Uncharacterized protein (ECM1) in Canis lupus

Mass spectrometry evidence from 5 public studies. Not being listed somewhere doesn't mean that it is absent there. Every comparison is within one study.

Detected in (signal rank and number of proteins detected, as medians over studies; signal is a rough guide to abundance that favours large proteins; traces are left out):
cerebrospinal fluid [no. 150 of 1000 (1 study)]
blood plasma [no. 120 of 220 (1 study)]
mammary tumor [no. 660 of 2000 (1 study)]

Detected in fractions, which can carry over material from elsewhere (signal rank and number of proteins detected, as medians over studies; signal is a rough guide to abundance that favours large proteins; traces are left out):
adipose-derived mesenchymal stem cells, culture medium [no. 82 of 770 (1 study)]
blood serum, depleted of abundant proteins [no. 95 of 370 (1 study)]
cerebrospinal fluid, depleted of abundant proteins [no. 230 of 1100 (1 study)]
cerebrospinal fluid, SEC fraction 5 [no. 250 of 1200 (1 study)]

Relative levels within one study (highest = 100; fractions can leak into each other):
fractions of cerebrospinal fluid: whole 100, depleted of abundant proteins 32, SEC fraction 5 29, extracellular vesicles 13, down to SEC fraction 4 10

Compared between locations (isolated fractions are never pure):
SEC fraction 3 (EV-enriched) vs intact CSF [pooled cerebrospinal fluid from dogs]: 7.2× lower (n=3)
SEC fraction 3 vs SEC fraction 5 [pooled cerebrospinal fluid from dogs]: 2.5× lower (n=3)